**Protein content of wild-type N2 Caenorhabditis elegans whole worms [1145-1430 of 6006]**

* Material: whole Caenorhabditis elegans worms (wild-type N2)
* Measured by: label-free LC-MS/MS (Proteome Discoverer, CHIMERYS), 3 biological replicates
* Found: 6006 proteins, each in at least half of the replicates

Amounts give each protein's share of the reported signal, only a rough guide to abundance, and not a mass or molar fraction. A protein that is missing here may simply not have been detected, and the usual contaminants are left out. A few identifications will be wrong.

gene_name	name	share (ppm)
CELE_M01G12.9	Decapping nuclease	100
ifd-1	Intermediate filament protein ifd-1	100
CELE_F52B5.2	Protein kinase domain-containing protein	100
ifc-1	Intermediate filament protein ifc-1	100
Y57G11C.3	Putative 6-phosphogluconolactonase	100
rnp-4	RNA-binding protein rnp-4	100
srdh-1	threonine ammonia-lyase	100
hsp-12.2	Heat shock protein Hsp-12.2	100
pbs-6	Proteasome subunit beta type-1	100
CELE_W05H9.1	Lysosome-Related Organelle protein	100
CELE_F52H2.1	JmjC domain-containing protein	100
mce-1	Mitochondrial methylmalonyl-CoA epimerase	100
dao-3	methenyltetrahydrofolate cyclohydrolase	100
ugt-46	Putative UDP-glucuronosyltransferase ugt-46	100
emc-1	ER membrane protein complex subunit 1	100
pgp-2	ABC transporter PGP-2	100
tnt-4	TropoNin T	100
dnj-29	J domain-containing protein	100
F56F10.1	Putative serine protease F56F10.1	100
ufd-2	Ubiquitin conjugation factor E4 ufd-2	100
ifd-2	Intermediate filament protein ifd-2	99
mrg-1	Mortality factor related protein 1	99
CELE_F25G6.9	Signal recognition particle 14 kDa protein	99
CELE_Y62H9A.5	Conserved secreted protein	98
K12H4.3	Ribosome biogenesis protein BRX1 homolog	98
rhr-1	Ammonium_transp domain-containing protein	98
ddx-27	RNA helicase	98
pfd-2	Prefoldin subunit 2	98
ubc-9	SUMO-conjugating enzyme UBC9	98
cest-25	COesterase domain-containing protein	98
tba-4	Tubulin alpha chain	98
dhs-13	DeHydrogenases, Short chain	98
CELE_F56B3.4	RPAP1_N domain-containing protein	97
gsnl-1	Gelsolin-like protein 1	97
C18B2.3	Uncharacterized protein	97
CELE_R148.3	DUF4476 domain-containing protein	97
nuo-6	NADH dehydrogenase [ubiquinone] 1 beta subcomplex subunit 4	97
lrp-1	Low-density lipoprotein receptor-related protein	97
emc-2	ER membrane protein complex subunit 2	97
spd-5	Spindle-defective protein 5	96
sel-9	Suppressor/enhancer of lin-12 protein 9	96
glrx-5	Glutaredoxin domain-containing protein	96
C29F7.2	CHK domain-containing protein	96
C02B10.4	RRM domain-containing protein	96
F07F6.4	Uncharacterized protein F07F6.4	96
ttr-18	TransThyretin-Related family domain	96
ttx-7	Inositol monophosphatase ttx-7	95
unc-43	Calcium/calmodulin-dependent protein kinase type II	95
C42D4.1	DUF148 domain-containing protein	95
sec-11	Signal peptidase complex catalytic subunit SEC11	95
K12H4.5	Uncharacterized protein K12H4.5	95
prg-1	Piwi-like protein	95
klc-2	Kinesin light chain	95
mrpl-46	Nudix hydrolase domain-containing protein	95
cdk-1	Cyclin-dependent kinase 1	95
ZK632.4	Probable mannose-6-phosphate isomerase	95
drh-3	Dicer Related Helicase	94
fat-4	Delta(5) fatty acid desaturase fat-4	94
prp-21	Pre-RNA processing 21	94
zwl-1	Protein zwilch homolog	94
tbcb-1	Tubulin-specific chaperone B	94
ife-3	Eukaryotic translation initiation factor 4E-3	94
tomm-20	Mitochondrial import receptor subunit TOM20 homolog	94
C01B10.3	Endonuclease/exonuclease/phosphatase family protein	94
sftb-2	PSP domain-containing protein	94
ndub-7	NADH dehydrogenase [ubiquinone] 1 beta subcomplex subunit 7	93
ubxn-1	UBX domain-containing protein 1	93
C34B2.8	NADH dehydrogenase [ubiquinone] 1 alpha subcomplex subunit 13	93
Y48A6B.3	Putative H/ACA ribonucleoprotein complex subunit 2-like protein	93
cdd-2	Cytidine deaminase	93
apa-2	AP-2 complex subunit alpha	93
B0395.3	Carn_acyltransf domain-containing protein	93
mpst-1	Putative thiosulfate sulfurtransferase mpst-1	93
C25H3.9	NADH dehydrogenase [ubiquinone] 1 beta subcomplex subunit 5, mitochondrial	93
rde-12	DEAD-box ATP-dependent RNA helicase rde-12	93
CELE_F42G8.10	NADH dehydrogenase [ubiquinone] 1 beta subcomplex subunit 11, mitochondrial	93
rab-10	Ras-related protein Rab-10	93
hipr-1	Huntington interacting protein related 1	93
gop-3	SAM50-like protein gop-3	93
rpac-40	RPOLD domain-containing protein	92
inx-12	Innexin-12	92
CELE_T03F1.11	EF-hand domain-containing protein	92
sup-26	SUPpressor	92
unc-45	UNC-45	92
smp-1	Sema domain-containing protein	92
pqn-53	Prion-like-(Q/N-rich)-domain-bearing protein	92
CELE_W04G3.5	Pribosyltran_N domain-containing protein	92
CELE_W04C9.4	Uncharacterized protein	91
ppm-2	Probable protein phosphatase 2C T23F11.1	91
arrd-25	Arrestin_C domain-containing protein	91
CELE_T10B5.3	Utp12 domain-containing protein	91
CELE_R13H4.2	Uncharacterized protein	91
ech-7	Enoyl-CoA Hydratase	90
mrp-5	Multidrug resistance-associated protein 5	90
nola-3	Putative H/ACA ribonucleoprotein complex subunit 3	90
ttr-17	TransThyretin-Related family domain	90
F49C12.11	Translation machinery-associated protein 7 homolog	90
ran-5	RanBD1 domain-containing protein	90
mrps-27	Ig-like domain-containing protein	90
CELE_ZK909.3	HD domain-containing protein	90
tax-6	Serine/threonine-protein phosphatase 2B catalytic subunit	89
gly-8	Probable N-acetylgalactosaminyltransferase 8	89
semo-1	SELENBP1 ortholog with Methanethiol Oxidase activity	89
rml-4	NAD(P)-bd_dom domain-containing protein	89
CELE_Y32F6A.5	Retinoid-inducible serine carboxypeptidase	89
C46G7.2	Uncharacterized protein	89
pat-4	Integrin-linked protein kinase homolog pat-4	89
ecps-1	ECm29 Proteasome adaptor and Scaffold	89
C17F4.7	ML domain-containing protein	89
F23B12.7	Uncharacterized protein F23B12.7	88
zig-11	Ig-like domain-containing protein	88
npp-13	Nuclear pore protein	88
cox-7c	Cytochrome c oxidase polypeptide VIIc	88
nxf-1	Nuclear RNA export factor 1	88
cap-2	F-actin-capping protein subunit beta	88
CELE_T22C1.6	Transport and Golgi organization protein 1 homolog	88
tag-151	Pre-rRNA-processing protein TSR1 homolog	88
let-2	Collagen alpha-2(IV) chain	88
lem-2	LEM protein 2	88
mlc-5	Myosin-2 essential light chain	88
F54A3.5	MICOS complex subunit Mic10	88
bicd-1	Protein bicaudal D homolog	87
eif-2beta	Eukaryotic translation initiation factor 2 subunit 2	87
oig-2	Ig-like domain-containing protein	87
pdhk-2	Probable [pyruvate dehydrogenase (acetyl-transferring)] kinase, mitochondrial	87
atp-4	ATP synthase-coupling factor 6, mitochondrial	87
mog-2	Probable U2 small nuclear ribonucleoprotein A'	87
gbf-1	Golgi-specific brefeldin A-resistance guanine nucleotide exchange factor 1 homolog	87
CELE_Y53G8AR.6	SAP domain-containing protein	87
npp-3	Nuclear Pore complex Protein	87
idhg-2	Isocitrate dehydrogenase	87
nova-1	KH domain-containing protein	86
CELE_T12B3.3	GP-PDE domain-containing protein	86
sop-2	Polycomb protein sop-2	86
fzo-1	Transmembrane GTPase fzo-1	86
hil-2	Histone H1.2	86
aak-2	5'-AMP-activated protein kinase catalytic subunit alpha-2	86
nlp-77	DUF148 domain-containing protein	86
hcp-1	HoloCentric chromosome binding Protein	86
dnj-7	J domain-containing protein	86
eat-3	Dynamin-like 120 kDa protein, mitochondrial	86
mrps-15	Small ribosomal subunit protein uS15m	85
acs-11	Fatty Acid CoA Synthetase family	85
nol-6	Nucleolar protein 6	85
C44B7.5	Uncharacterized protein C44B7.5	85
hxk-2	Phosphotransferase	85
ucr-2.3	Peptidase_M16 domain-containing protein	85
clec-63	C-type LECtin	85
dylt-1	DYnein Light chain (Tctex type)	85
CELE_E01G4.6	DUF725 domain-containing protein	85
hpo-8	Very-long-chain (3R)-3-hydroxyacyl-CoA dehydratase hpo-8	84
pqn-27	Prion-like-(Q/N-rich)-domain-bearing protein	84
alg-1	Protein argonaute	84
CELE_Y47G6A.21	3-oxoacyl-[acyl-carrier-protein] reductase FabG-like	84
dhs-21	L-xylulose reductase	84
lpd-5	NADH dehydrogenase [ubiquinone] iron-sulfur protein 4, mitochondrial	84
dlat-2	2-oxoacid_dh domain-containing protein	84
mix-1	Mitotic chromosome and X-chromosome-associated protein mix-1	84
vps-35	Vacuolar protein sorting-associated protein 35	84
cpr-9	Pept_C1 domain-containing protein	83
CELE_Y50D4B.4	PAW domain-containing protein	83
CELE_Y54F10AR.1	Phosphatidylinositol transfer protein	83
arx-3	Actin-related protein 2/3 complex subunit	83
nhr-80	Nuclear hormone receptor family member nhr-80	83
mrpl-37	Mitochondrial Ribosomal Protein, Large	83
mrps-9	Small ribosomal subunit protein uS9m	83
pfd-5	Probable prefoldin subunit 5	83
CELE_F53E10.1	MOSC domain-containing protein	83
pfn-3	Profilin-3	83
cbs-1	Cystathionine beta-synthase cbs-1	82
cysl-1	Cysteine synthase 1	82
ule-5	Uterine Lumin Expressed/locailized	82
cisd-3.2	CDGSH Iron Sulfur Domain protein homolog	82
gst-42	Probable maleylacetoacetate isomerase	82
disl-2	DIS3-like exonuclease 2	82
ncbp-1	Nuclear cap-binding protein subunit 1	82
rsp-6	Probable splicing factor, arginine/serine-rich 6	82
csn-3	COP9 signalosome complex subunit 3	81
CELE_F55F10.1	Midasin	81
CELE_H35B03.2	Ribonuclease P protein subunit p30	81
CELE_Y47G6A.15	DUF148 domain-containing protein	81
T20B12.7	Anamorsin homolog	81
lbp-1	Fatty acid-binding protein homolog 1	81
ncx-2	Na_Ca_ex domain-containing protein	80
ZK512.2	Probable ATP-dependent RNA helicase DDX55 homolog	80
tppp-1	Tubulin polymerization-promoting protein homolog	80
ugt-62	UDP-glucuronosyltransferase	80
rrsr-1	Ribosome biogenesis regulatory protein homolog	80
upp-1	Uridine and thymidine phosphorylase	80
lron-7	LRRCT domain-containing protein	80
alh-7	Aldedh domain-containing protein	80
ntl-3	NOT2_3_5 domain-containing protein	80
K05C4.2	Protein jagunal homolog	80
gss-1	Glutathione synthetase	80
CELE_Y55F3BR.6	SHSP domain-containing protein	80
ula-1	NEDD8-activating enzyme E1 regulatory subunit	79
vps-4	vesicle-fusing ATPase	79
afd-1	PDZ domain-containing protein	79
K02D10.1	Putative NipSnap protein K02D10.1	79
rab-5	RAB family	79
tomm-40	Mitochondrial import receptor subunit TOM40 homolog	78
CELE_F56F11.4	AAA domain-containing protein	78
mppa-1	Mitochondrial-processing peptidase subunit alpha	78
byn-1	Uncharacterized protein byn-1	78
lin-40	DIOX_N domain-containing protein	78
krr-1	KRR1 small subunit processome component	78
CELE_F13H8.2	Utp12 domain-containing protein	78
prp-6	Pre-mRNA-processing factor 6	78
acds-10	ACaD (ACAD, acyl-CoA Dehydrogenase) Sequence homolog	77
let-630	Protein PTCD3 homolog, mitochondrial	77
gyg-1	Glycogenin-1	77
skr-1	Skp1-related protein	77
arx-1	Actin-related protein 3	77
CELE_Y59A8B.8	TPR_REGION domain-containing protein	77
npp-15	Nuclear pore complex protein 15	77
ragc-1	RAs-related GTP binding protein C homolog	77
CELE_Y55F3AR.2	Thioredoxin domain-containing protein	77
C45B2.1	Neuropeptide-Like Protein	77
stl-1	Stomatin-like protein stl-1	77
marb-1	Isochorismatase domain-containing protein	77
mon-2	Monensin-resistant homolog 2	77
dpm-1	Dolichol-phosphate mannosyltransferase subunit 1	77
best-14	Bestrophin homolog 14	77
copz-1	Probable coatomer subunit zeta	77
CELE_F37C12.3	Acyl carrier protein	77
acox-1.2	Acyl-coenzyme A oxidase acox-1.2	77
perm-2	PERMeable eggshell	76
ddx-15	Pre-mRNA-splicing factor ATP-dependent RNA helicase ddx-15	76
gcs-1	Glutamate--cysteine ligase	76
rpia-1	Probable-ribose 5-phosphate isomerase	76
scpl-4	Mitochondrial import inner membrane translocase subunit TIM50	76
maph-1.3	Microtubule-Associated Protein Homolog	76
rme-8	Endocytosis protein RME-8	76
mrpl-44	Large ribosomal subunit protein mL44	76
uev-1	Ubiquitin-conjugating enzyme E2 variant 1	76
CELE_F46C5.9	WD_REPEATS_REGION domain-containing protein	76
R05D3.6	Putative ATP synthase subunit epsilon, mitochondrial	76
CELE_Y69E1A.5	Phosphatidylethanolamine-binding protein	76
ctr-9	RNA polymerase-associated protein CTR9	76
ubc-13	Ubiquitin-conjugating enzyme E2 13	76
nuo-3	NADH Ubiquinone Oxidoreductase	75
plk-1	Serine/threonine-protein kinase plk-1	75
CELE_F46G10.1	BTB domain-containing protein	75
nsph-3.2	Nematode Specific Peptide family	75
sftb-1	SF3b1 domain-containing protein	75
C53H9.2	CP-type G domain-containing protein	75
mrps-5	Small ribosomal subunit protein uS5m	75
pfd-3	Probable prefoldin subunit 3	75
B0513.4	Transposase	75
emb-5	Suppressor of Ty 6 homolog	74
psme-3	ProteaSoME activator subunit	74
gei-17	E3 SUMO-protein ligase gei-17	74
CELE_F42C5.9	PH domain-containing protein	74
utp-20	DRIM domain-containing protein	74
anp-1	Aminopeptidase	74
CELE_T02D1.8	DUF4440 domain-containing protein	74
rnp-3	RNP (RRM RNA binding domain) containing	74
CELE_Y71G12B.10	hydroxymethylglutaryl-CoA lyase	74
C15H9.9	Protein sleepless	74
CELE_F59B1.2	Secreted protein	74
dod-19	Downstream Of DAF-16 (Regulated by DAF-16)	74
gst-26	Glutathione S-Transferase	74
C14H10.3	Pyridoxal phosphate-dependent transferase	73
hint-1	Histidine triad nucleotide-binding protein 1	73
ppk-2	PIPK domain-containing protein	73
ttr-2	Transthyretin-like protein 2	73
CELE_K08D12.3	CCHC-type domain-containing protein	73
syf-1	SYF pre-mRNA splicing factor homolog	73
snx-6	PX domain-containing protein	73
CELE_ZK829.7	PKS_ER domain-containing protein	73
cchl-1	Probable holocytochrome-c-type synthase	73
daf-31	N-alpha-acetyltransferase daf-31	72
col-93	Col_cuticle_N domain-containing protein	72
aqp-7	AQuaPorin or aquaglyceroporin related	72
ugt-26	UDP-glucuronosyltransferase	72
CELE_T24B8.3	Prothymosin alpha	72
mpc-1	Probable mitochondrial pyruvate carrier 1	72
ebp-2	Microtubule End Binding Protein	72
him-1	Structural maintenance of chromosomes protein 1	72
gst-5	Probable glutathione S-transferase 5	72
acs-1	Fatty Acid CoA Synthetase family	72
Y54E10A.10	Ribosome production factor 2 homolog	72
CELE_R09H10.5	EGF-like domain-containing protein	72
CELE_W07G4.5	RILP-like protein 1	72
cdc-5l	Cell Division Cycle related	71
CELE_W03D8.8	BAAT/acyl-CoA thioester hydrolase protein	71